**USP35 Ubiquitin carboxyl-terminal hydrolase 35, Homo sapiens**

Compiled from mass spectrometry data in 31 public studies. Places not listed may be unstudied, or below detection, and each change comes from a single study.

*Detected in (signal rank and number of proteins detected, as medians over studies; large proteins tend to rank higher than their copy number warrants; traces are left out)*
D283 Med cells  no. 2800 of 9600 (1 study)
prefrontal cortex  no. 4300 of 8500 (1 study)
iPSC-derived neurons  no. 4000 of 6900 (3 studies, 3900 to 4200)
iPSC-derived dopaminergic neurons  no. 4700 of 8800 (1 study)
2-cell embryo  no. 4000 of 6100 (1 study)
induced neurons  no. 4600 of 8000 (2 studies, 4100 to 5100)
cancer cell lines  no. 4600 of 7300 (1 study)
white matter  no. 4600 of 6900 (1 study)

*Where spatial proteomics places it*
cytosol  NCI-H1568 cells

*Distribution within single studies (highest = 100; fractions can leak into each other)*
TALL-104 cells 100, COG-LL-317 cells 94, COG-LL-332h cells 74, MOLT-13 cells 64, down to A3 cells 21

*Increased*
cortical organoids (IDMA medium) vs undifferentiated iPSCs, in 10-week cortical organoids differentiated from human induced pluripotent stem cells vs human induced pluripotent stem cells (UCLiOO017-A-1 line): quantified only in IDMA organoid (n=3)
cortical organoids (BrainPhys medium) vs undifferentiated iPSCs, in 10-week cortical organoids differentiated from human induced pluripotent stem cells vs human induced pluripotent stem cells (UCLiOO017-A-1 line): quantified only in BrainPhys organoid (n=3)
TGFB1 (10 ng/mL, 48 h) vs untreated, in human HCCLM3 hepatocellular carcinoma cells: 2.1× (n=3)
1 mM FAC vs untreated, in human Huh7 hepatoma cells: 1.6× (n=4)
replicative senescent vs proliferative, in total lysate of human IMR90 lung fibroblasts: 1.6× (n=4)
replicative senescent vs proliferative cells, in human IMR90 lung fibroblasts: 1.5× (n=4)
Ngn2-induced neurons (18 days) vs hiPSCs, in human hiPSC-derived Ngn2-induced neurons vs human hiPSCs: 4× (n=2)
day 3 of neuronal differentiation vs undifferentiated iPSCs, in human KOLF2.1J iPSCs differentiated into neurons in culture: 2× (n=5)
day 7 of neuronal differentiation vs undifferentiated iPSCs, in human KOLF2.1J iPSCs differentiated into neurons in culture: 3.8× (n=5)
day 10 of neuronal differentiation vs undifferentiated iPSCs, in human KOLF2.1J iPSCs differentiated into neurons in culture: 6.1× (n=5)
day 14 of neuronal differentiation vs undifferentiated iPSCs, in human KOLF2.1J iPSCs differentiated into neurons in culture: 7× (n=5); this study has 2 more such comparisons
JNJ-64619178 plus indisulam (96 h) vs DMSO, in human PSN1 pancreatic cancer cells: 1.5× (n=8)
day 3 vs day 0 of neuronal induction, 3D culture, in human ReNcell neural stem cells differentiated into neurons: 1.5× (n=2)
day 8 vs day 0 of neuronal induction, 3D culture, in human ReNcell neural stem cells differentiated into neurons: 1.7× (n=2)
day 18 vs day 0 of neuronal induction, 3D culture, in human ReNcell neural stem cells differentiated into neurons: 1.7× (n=2)
palbociclib alone (enlarged) vs palbociclib plus Torin1 for 6 days, in human RPE1 cells arrested in G1 with palbociclib: 1.6× (n=3)
differentiation for 10 days vs undifferentiated, wild type, in human SH-SY5Y neuroblastoma cells: 1.5× (n=3)
day 90 vs day 60, in intact dorsal forebrain-enriched telencephalic organoids grown from human H9 embryonic stem cells: 1.3× (n=3)
H2O2 (60 min) vs untreated, in chromatin fraction of human U2OS cells: 3.1× (n=4)

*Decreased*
c9+FTLD-TDP vs healthy control, in brain tissue from human donors: 2.7× (n=10)
iPSC 201B7 vs parental dermal fibroblasts, in human induced pluripotent stem cells 201B7 vs human dermal fibroblasts HDF1388 in culture: 1.9× (n=3)
vvDD-IL15 vaccinia virus infection vs mock, in human PANC-1 pancreatic carcinoma cells: 1.7× (n=4)
vvDD-IL2 vaccinia virus infection vs mock, in human PANC-1 pancreatic carcinoma cells: 1.5× (n=4)
TBXT-inhibiting DARPin D4 vs control DARPin E3_5, both with IGFBP3 knockout, in human UM-Chor1 chordoma cells expressing Cas9: 5.7× (n=3)
reconditioning with whole blood vs decellularized, in tissue-engineered human veins: 1.5× (n=15)

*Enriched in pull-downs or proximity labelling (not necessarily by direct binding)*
HA-Ub-PA probe pull-down vs no-probe control, in anti-HA pull-downs of lysate from human BT549 breast cancer cells: quantified only in HA-Ub-PA probe (n=2)
HA-Ub-VME probe pull-down vs no-probe control, in anti-HA pull-downs of lysate from human BT549 breast cancer cells: quantified only in HA-Ub-VME probe (n=2)

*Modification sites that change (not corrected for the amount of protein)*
S613 phosphorylation (Q9P2H5): 10% serum (10 min) vs untreated, in human cardiac myocytes (HCM) in culture: 1.7× higher (n=4)
S613 phosphorylation (Q9P2H5): 10% serum (10 min) vs untreated, in human DLD-1 cells: 13× higher (n=4)
S613 phosphorylation (Q9P2H5): 10% serum (10 min) vs untreated, in human HaCaT cells: 4× higher (n=4)
S613 phosphorylation (Q9P2H5): 10% serum (10 min) vs untreated, in human ML-1 cells: 1.9× higher (n=4)
S982 phosphorylation (Q9P2H5): 10% serum (10 min) vs untreated, in human BT-474 cells: 5.2× higher (n=4)
S982 phosphorylation (Q9P2H5): 10% serum (10 min) vs untreated, in human cardiac myocytes (HCM) in culture: 2.8× higher (n=4)
S982 phosphorylation (Q9P2H5): 10% serum (10 min) vs untreated, in human HaCaT cells: 18× higher (n=4)
S982 phosphorylation (Q9P2H5): 10% serum (10 min) vs untreated, in human ML-1 cells: 2.3× higher (n=4)
T981 phosphorylation (Q9P2H5): 10% serum (10 min) vs untreated, in human cardiac myocytes (HCM) in culture: 34× lower (n=4)